**Homo sapiens P0DOX5 (Immunoglobulin gamma-1 heavy chain)**

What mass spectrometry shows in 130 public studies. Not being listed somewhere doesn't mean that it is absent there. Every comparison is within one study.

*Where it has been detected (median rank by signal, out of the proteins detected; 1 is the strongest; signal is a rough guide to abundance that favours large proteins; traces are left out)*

follicular fluid: rank 2 of 980 (1 study)
tumor interstitial fluid: rank 5 of 2200 (1 study)
lymph node: rank 6 of 2000 (1 study)
dermal interstitial fluid: rank 3 of 480 (1 study)
cerebrospinal fluid (Homo sapiens with Streptococcus pneumoniae): rank 2 of 160 (1 study)
blood plasma: rank 3 of 330 (25 studies, middle half 2 to 10)
lymph: rank 4 of 250 (1 study)
melanoma: rank 23 of 7300 (1 study)
thyroid: rank 12 of 1900 (1 study)
wound fluid: rank 8 of 750 (1 study)
head and neck squamous cell carcinoma tumor: rank 28 of 9200 (1 study)
carotid artery: rank 11 of 1200 (2 studies, 10 to 12)
exhaled breath condensate: rank 7 of 270 (1 study)
nasal mucosa: rank 30 of 4000 (1 study)
exhaled breath condensate (Homo sapiens with Mycobacterium tuberculosis): rank 8 of 240 (1 study)
right atrium: rank 43 of 5200 (1 study)
anterior lens capsule: rank 46 of 5500 (1 study)
cervix: rank 15 of 460 (1 study)
lymph node perfusate: rank 28 of 1500 (1 study)
cord blood plasma: rank 9 of 150 (1 study)
sural nerve: rank 24 of 920 (1 study)
craniopharyngioma: rank 49 of 3600 (1 study)
heart: rank 44 of 2500 (2 studies, 35 to 53)
vitreous humor: rank 21 of 560 (3 studies, 12 to 33)
kidney stone: rank 22 of 400 (1 study)
tear fluid: rank 47 of 1800 (3 studies, 15 to 200)
carotid atherosclerotic plaque: rank 48 of 1600 (1 study)
meningioma: rank 46 of 1100 (1 study)
kidney cortex: rank 120 of 6200 (1 study)
skin epidermis: rank 26 of 240 (1 study)
articular cartilage superficial zone: rank 22 of 120 (1 study)
cerebral thrombus: rank 50 of 530 (1 study)
glomerulus: rank 86 of 1400 (2 studies, 85 to 88)
dermis: rank 74 of 810 (1 study)
dental calculus (microbial community with Homo sapiens): rank 23 of 74 (4 studies, 21 to 44)
tubulointerstitium: rank 96 of 1300 (1 study)
dental calculus: rank 21 of 40 (3 studies, 21 to 28)
stratum corneum: rank 41 of 120 (1 study)
aortic valve: rank 240 of 3800 (1 study)
coronary artery: rank 120 of 880 (1 study)
articular cartilage middle zone: rank 43 of 110 (1 study)
seminal plasma: rank 50 of 140 (1 study)
umbilical artery: rank 100 of 500 (1 study)
left ventricle myocardium: rank 200 of 1800 (2 studies, 130 to 270)
pancreatic stroma: rank 240 of 2000 (1 study)
exocrine pancreas parenchyma: rank 340 of 2500 (1 study)
cartilage: rank 170 of 620 (1 study)
buccal epithelial cells: rank 160 of 440 (1 study)
jejunum: rank 110 of 160 (1 study)
oocytes: rank 540 of 1900 (1 study)
OSU-CLL cells: rank 390 of 840 (1 study)
mobilized peripheral blood CD34+ cells: rank 1300 of 8300 (1 study)
leukemic stem/progenitor cells: rank 1300 of 7800 (1 study)
rectal cancer: rank 1400 of 4000 (1 study)
ovarian tumor: rank 2500 of 8900 (1 study)
medulloblastoma: rank 2200 of 7200 (1 study)
placenta barrier model: rank 2500 of 7000 (1 study)
blood: rank 1700 of 3400 (1 study)
liver metastasis: rank 2800 of 7000 (1 study)
adrenal gland: rank 2800 of 6300 (1 study)
A673 cells: rank 3300 of 6300 (1 study)
granulosa cells: rank 3900 of 5700 (1 study)

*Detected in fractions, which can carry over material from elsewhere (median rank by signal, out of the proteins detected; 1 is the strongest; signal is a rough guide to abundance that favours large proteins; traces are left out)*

dermis, salt-extractable matrix: rank 6 of 640 (1 study)
blood plasma, perchloric acid-soluble fraction: rank 9 of 660 (1 study)
skin, cellular extract: rank 19 of 1500 (1 study)
cerebrospinal fluid, bead-enriched fraction: rank 19 of 880 (1 study)
hemodialysis filter membrane eluate, eluate: rank 25 of 1000 (1 study)
leukocyte- and platelet-rich fibrin, culture medium: rank 25 of 900 (1 study)
salivary pellicle, 3-min pellicle: rank 20 of 440 (1 study)
aortic valve, core matrisome extract: rank 34 of 740 (1 study)
wound fluid, peptide fraction (<30 kDa filtrate): rank 38 of 840 (1 study)
carotid atherosclerotic plaque, extracellular vesicles: rank 43 of 980 (2 studies, 28 to 58)
bronchoalveolar lavage fluid, depleted of abundant proteins: rank 65 of 1700 (1 study)
musculoskeletal amyloidoma, Congo red-positive regions: rank 27 of 260 (1 study)
dermis, guanidine-extractable matrix: rank 21 of 140 (1 study)
Brodmann area 39 cortex, sarkosyl-insoluble fraction: rank 65 of 1200 (1 study)
dental calculus, insoluble fraction (microbial community with Homo sapiens): rank 34 of 290 (1 study)
salivary pellicle, pellicle: rank 42 of 450 (1 study)
blood plasma, HDL: rank 28 of 200 (1 study)
omentum, extracellular matrix: rank 58 of 730 (1 study)
aortic valve, extracellular vesicles: rank 67 of 900 (1 study)
skin, soluble ECM extract: rank 68 of 700 (1 study)
anterior tibialis tendon, fascicles: rank 23 of 78 (1 study)
breast, extracellular matrix: rank 63 of 540 (1 study)
ovary, extracellular matrix-enriched fraction: rank 45 of 220 (1 study)
stomach, ultrafiltrate below 10 kDa: rank 120 of 1700 (1 study)
placenta, extracellular matrix: rank 100 of 1100 (1 study)
wastewater, soluble fraction (Homo sapiens with Sus scrofa with Gallus gallus with Bos taurus with Rattus norvegicus with Mus musculus): rank 79 of 620 (1 study)
endometrial stromal cells, culture medium: rank 90 of 620 (1 study)
lung, extracellular matrix: rank 71 of 320 (1 study)
blood plasma, depleted of abundant proteins: rank 200 of 1300 (8 studies, middle half 74 to 650)
brain, sarkosyl-insoluble fraction: rank 300 of 2500 (1 study)
angular gyrus, Sarkosyl-soluble fraction: rank 400 of 4000 (1 study)
HCT116 cells, mitochondria: rank 260 of 1000 (1 study)
retinal pigment epithelium, mitochondria-enriched fraction: rank 750 of 4100 (1 study)

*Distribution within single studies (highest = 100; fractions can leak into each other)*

fractions of blood plasma: whole 100, extracellular vesicles 68, depleted of abundant proteins 4

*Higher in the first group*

3D culture vs 2D adherent culture, control shGFP cells, in human A673 Ewing sarcoma cells: 1.6-fold (n=3)
colorectal cancer vs adenoma, in colorectal carcinoma tissue vs colorectal adenoma tissue: 1.7-fold (n=30)
reconditioning with whole blood vs decellularized, in tissue-engineered human veins: 6.5-fold (n=15)

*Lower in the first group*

triple-negative breast tumor vs matched adjacent non-tumor tissue, in surgically resected breast tissue from patients with triple-negative breast cancer: 3.6-fold (n=9)
primary colorectal carcinoma vs normal adjacent mucosa, in colon tissue of patients with metastatic colorectal cancer: 2.7-fold (n=4)

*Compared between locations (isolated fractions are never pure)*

red blood cells vs dermal interstitial fluid, in Homo sapiens: 34-fold lower (n=5)